Homo sapiens BANP – Protein BANP

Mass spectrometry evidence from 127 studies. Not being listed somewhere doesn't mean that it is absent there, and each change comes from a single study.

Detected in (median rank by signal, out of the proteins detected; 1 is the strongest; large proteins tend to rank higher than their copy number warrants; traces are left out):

T-REx-293 cells	rank 1300 of 8900 (1 study)
A375R cells	rank 1400 of 5600 (1 study)
HMy2.C1R cells	rank 2000 of 7700 (1 study)
LP-1 cells	rank 2100 of 8100 (1 study)
OPM-2 cells	rank 2600 of 8100 (1 study)
A375 cells	rank 2800 of 6800 (5 studies, 1600 to 5700)
Burkitt lymphoma tumor	rank 2400 of 4900 (1 study)
iPSC-derived macrophages	rank 3300 of 9100 (1 study)
K562 cells	rank 3600 of 7900 (4 studies, 1900 to 4600)
OCI-Ly1 cells	rank 3800 of 7900 (1 study)
embryoid bodies	rank 4200 of 9500 (1 study)
U937 cells	rank 3700 of 7300 (1 study)
SUM159PT cells	rank 3500 of 6400 (1 study)
cerebral organoids	rank 3900 of 7700 (2 studies, 3100 to 4700)
EBC-1 cells	rank 3800 of 7100 (1 study)
induced pluripotent stem cells	rank 4200 of 8500 (2 studies, 4100 to 4200)
HCT116 cells	rank 4300 of 8700 (5 studies, 3800 to 5400)
1321N1 cells	rank 4800 of 11000 (1 study)
blastocyst	rank 3500 of 5800 (1 study)
Flp-In T-REx 293 cells	rank 4300 of 8300 (1 study)
CD4+ T cells	rank 4100 of 7700 (2 studies, 2800 to 5500)
NCI-H660 cells	rank 4600 of 9500 (1 study)
NALM-6 cells	rank 4400 of 8100 (1 study)
iPSC-derived cardiomyocytes	rank 4600 of 8600 (2 studies, 4000 to 5200)
KYSE-270 cells	rank 4500 of 8300 (1 study)
MM.1S cells	rank 4500 of 7600 (2 studies, 4100 to 4800)
AML cells	rank 4000 of 6000 (1 study)
A549 cells	rank 4800 of 8700 (2 studies, 3000 to 6600)
LM2 cells	rank 4500 of 7400 (1 study)
HT-1080 cells	rank 4800 of 8200 (1 study)
SU.86.86 cells	rank 4700 of 7900 (1 study)
OVCAR-8 cells	rank 4300 of 6600 (1 study)
colon cancer cells	rank 4100 of 6100 (1 study)
HEK293T cells	rank 4700 of 7800 (5 studies, 3800 to 6700)
peripheral blood mononuclear cells	rank 4400 of 6600 (1 study)
MOLT-4 cells	rank 4200 of 6100 (1 study)
HepG2 cells	rank 4500 of 6700 (2 studies, 3600 to 5400)
PANC-1 cells	rank 5000 of 8500 (2 studies, 4300 to 5700)
dermal microvascular endothelial cells	rank 4400 of 6500 (1 study)
CD34+ hematopoietic stem/progenitor cells	rank 4500 of 7000 (1 study)
HaCaT cells (Homo sapiens with Human alphaherpesvirus 1)	rank 4400 of 6600 (1 study)
JJN-3 cells	rank 5000 of 8400 (1 study)
A549-ACE2 cells	rank 4400 of 6300 (1 study)
MCF7 and T47D cells	rank 4700 of 7400 (1 study)
HaCaT cells	rank 4500 of 6600 (1 study)
leukemic stem/progenitor cells	rank 4900 of 7800 (1 study)
A549-ACE2 cells (Homo sapiens with Severe acute respiratory syndrome coronavirus 2)	rank 4400 of 6300 (1 study)
MDA-MB-468 cells	rank 5800 of 11000 (1 study)
mobilized peripheral blood CD34+ cells	rank 5100 of 8300 (1 study)
U2OS cells	rank 5000 of 8000 (1 study)
SW620 cells	rank 4500 of 6500 (1 study)
PSN1 cells	rank 5300 of 8900 (1 study)
OECM-1 cells	rank 4600 of 6700 (1 study)
SK-N-BE(2) cells	rank 4900 of 7600 (1 study)
BT-20 cells	rank 5100 of 8100 (1 study)
THP-1 macrophages	rank 4800 of 7100 (1 study)
SEM cells	rank 5200 of 8100 (1 study)
embryonic stem cells	rank 5200 of 8100 (4 studies, 4600 to 5800)
PC-3 cells	rank 5000 of 7700 (2 studies, 3800 to 6300)
ARPE-19 cells	rank 5200 of 8300 (1 study)
A549 cells (Homo sapiens with Influenza A virus)	rank 5400 of 8600 (1 study)
HFFF-TERT fibroblasts (Homo sapiens with Human betaherpesvirus 5)	rank 5100 of 7800 (1 study)
OV231 cells	rank 5000 of 7200 (1 study)
hESC-derived organoids	rank 5000 of 7200 (1 study)
SH-SY5Y cells	rank 5700 of 9400 (3 studies, 5000 to 5900)
MD55A3 cells	rank 5200 of 7700 (1 study)
MCF-7 cells	rank 5500 of 8300 (4 studies, 4700 to 5800)
HEK293 cells	rank 5600 of 8700 (7 studies, 3300 to 7100)
colon organoids	rank 5200 of 7500 (1 study)
trophectoderm-like cells	rank 5600 of 8600 (1 study)
MIA PaCa-2 cells	rank 5700 of 8600 (1 study)
SK-MEL-28 cells	rank 6400 of 11000 (1 study)
Huh7 cells	rank 6300 of 10000 (2 studies, 6200 to 6400)
Jurkat cells	rank 5700 of 8400 (3 studies, 4100 to 5900)
HAP1 cells	rank 5800 of 8600 (3 studies, 4800 to 5800)
iPSC-derived neural cells	rank 5700 of 8300 (1 study)
LNCaP cells	rank 5900 of 8800 (1 study)
NCI-H929 cells	rank 5800 of 8500 (1 study)
DLD-1 cells	rank 6200 of 9300 (2 studies, 5600 to 6700)
LS180 cells	rank 6800 of 11000 (1 study)
Merkel cell carcinoma xenograft tumor (Homo sapiens with Mus musculus)	rank 7400 of 11000 (1 study)

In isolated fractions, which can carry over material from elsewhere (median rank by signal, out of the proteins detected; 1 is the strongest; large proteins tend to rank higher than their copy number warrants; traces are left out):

HCT116 cells, nucleus	rank 1100 of 4700 (1 study)

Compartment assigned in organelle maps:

nucleus	liver, HEK293 cells, SGBS adipocytes, SGBS preadipocytes, iNeurons
nucleus, including speckles	HCC827 cells, MCF7 cells, NCI-H322 cells

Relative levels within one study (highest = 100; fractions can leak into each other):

bone cancer cell lines 100, endometrium cancer cell lines 87, urinary tract cancer cells 82, esophagus cancer cell lines 79, down to thyroid cancer cells 34
fractions of neural stem cells: nucleus 100, whole 18, cytosol 5

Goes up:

heat shock vs control, in crude chromatin fraction of human HEK293 cells: 3.4x (n=3)
heat shock followed by recovery vs control, in crude chromatin fraction of human HEK293 cells: 2.8x (n=3)
chronic heat stress 39 °C for 4 days vs 37 °C, wild type, in human HEK293T cells: 1.7x (n=3)
25 µM mitragynine (24 h) vs DMSO vehicle, in human HT-29 colorectal adenocarcinoma cells: 1.7x (n=5)
day 6 vs day 0 of neuronal differentiation, in H9 human embryonic stem cells differentiating into induced neurons by NGN2 induction: 1.4x (n=2)
day 8 vs day 0 of neuronal differentiation, in H9 human embryonic stem cells differentiating into induced neurons by NGN2 induction: 1.4x (n=2)
day 12 vs day 0 of neuronal differentiation, in H9 human embryonic stem cells differentiating into induced neurons by NGN2 induction: 1.4x (n=2)

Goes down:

adrenocortical tumour vs normal adrenal tissue, in adrenal gland tissue from children: 2.1x (n=32)
EBV infection (2 days) vs uninfected, in primary B cells isolated from human peripheral blood and cultured: 1.5x (n=3)
EBV infection (4 days) vs uninfected, in primary B cells isolated from human peripheral blood and cultured: 2.1x (n=3)
EBV infection (7 days) vs uninfected, in primary B cells isolated from human peripheral blood and cultured: 2.2x (n=3)
EBV infection (14 days) vs uninfected, in primary B cells isolated from human peripheral blood and cultured: 2.3x (n=3)
EBV infection (28 days) vs uninfected, in primary B cells isolated from human peripheral blood and cultured: 2.1x (n=3)
menadione vs untreated, in human DU145 prostate cancer cells: 1.6x (n=4)
ATG12 knockout vs wild type, in human H9 embryonic stem cell-derived induced neurons at day 20 of differentiation: 1.3x (n=4)
day 7 of neuronal induction vs undifferentiated iPSCs, in human iPSC-derived cells carrying doxycycline-inducible NGN2, cultured feeder-free: 2x (n=3)
day 14 of neuronal induction vs undifferentiated iPSCs, in human iPSC-derived cells carrying doxycycline-inducible NGN2, cultured feeder-free: 1.7x (n=3)
day 60 vs day 5 of maturation, cTnC D65A mutant, in human iPSC-derived cardiomyocytes: 4.4x (n=3)
iPSC-derived endothelial cells (day 21) vs undifferentiated iPSCs, in human iPSC-derived endothelial cells vs human induced pluripotent stem cells: 4.4x (n=3)
day 14 of neuronal differentiation vs undifferentiated iPSCs, in human KOLF2.1J iPSCs differentiated into neurons in culture: 1.6x (n=5)
day 28 of neuronal differentiation vs undifferentiated iPSCs, in human KOLF2.1J iPSCs differentiated into neurons in culture: 1.8x (n=5)
10 nM R1881 vs ethanol vehicle, in human LNCaP cells grown in charcoal-stripped serum medium: 1.6x (n=3)
palbociclib (7 days) vs DMSO, in serum-containing medium, in human MDA-MB-231 breast cancer cells: 1.5x (n=2)
palbociclib (7 days) vs DMSO, serum-free medium for the last 24 h, in human MDA-MB-231 breast cancer cells: 1.5x (n=3)
RMC-7977 (168 h) vs DMSO, in human PANC-1 pancreatic cancer cells: 1.6x (n=3)
5 uM brequinar (7 days) vs DMSO, in human PaTu-8902 pancreatic cancer cells: 1.5x (n=3)
5 uM brequinar (24 h) vs DMSO, in human PaTu-8988T pancreatic cancer cells: 1.5x (n=3)
hypoxia (1% O2, 24 h) vs normoxia (20% O2, 24 h), in primary proximal tubular epithelial cells cultured from human kidney: 1.4x (n=3)
day 18 vs day 0 of neuronal induction, 2D culture, in human ReNcell neural stem cells differentiated into neurons: 1.8x (n=2)

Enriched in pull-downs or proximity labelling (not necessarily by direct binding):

MAFG miniTurbo pull-down (DMSO) vs NLS-miniTurbo control, in streptavidin pull-downs of biotinylated proteins from human HEK293T cells expressing miniTurbo fusions: quantified only in MAFG DMSO (n=2)
ZNF746 miniTurbo pull-down (DMSO) vs NLS-miniTurbo control, in streptavidin pull-downs of biotinylated proteins from human HEK293T cells expressing miniTurbo fusions: quantified only in ZNF746 DMSO (n=3)
EZH2 ProtA-TurboID vs IgG control, after DMSO, in human NCI-H69 small cell lung cancer cells: 2.6x (n=3)
TurboID-TRIM52 pull-down vs TurboID-EGFP pull-down, both with epoxomicin, in streptavidin pull-downs of biotinylated proteins from human RKO cells expressing TurboID-TRIM52 vs streptavidin pull-downs of biotinylated proteins from human RKO cells expressing TurboID-EGFP: 3.6x (n=3)
H3K9me3-targeted ProtA-Turbo vs IgG-targeted control, in streptavidin pull-downs after antibody-targeted ProtA-Turbo biotinylation in human U937 cells: quantified only in H3K9me3 targeted (n=3)

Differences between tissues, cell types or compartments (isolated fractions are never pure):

nucleus vs cytosol, resting cells, in Homo sapiens CD4+ T cells: 6.2x higher (n=3)
nucleus vs whole cell input, in human neural stem cells: 5.3x higher (n=4)
nucleus vs cytosol, in human neural stem cells: 17x higher (n=4)
PC3 vs 22RV1 cells, both vehicle controls in full medium, in Homo sapiens: 1.9x lower (n=2)

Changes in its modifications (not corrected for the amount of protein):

K331 acetylation (Q8N9N5): MS-275 (3 µM, 24 h) vs untreated, in human HAP1 cells: 1.5x lower (n=3)
S100 phosphorylation (Q8N9N5): 10% serum (10 min) vs untreated, in human cardiac myocytes (HCM) in culture: 4.4x lower (n=4)
S90 phosphorylation (Q8N9N5): 10% serum (10 min) vs untreated, in human cardiac myocytes (HCM) in culture: 2.4x lower (n=4)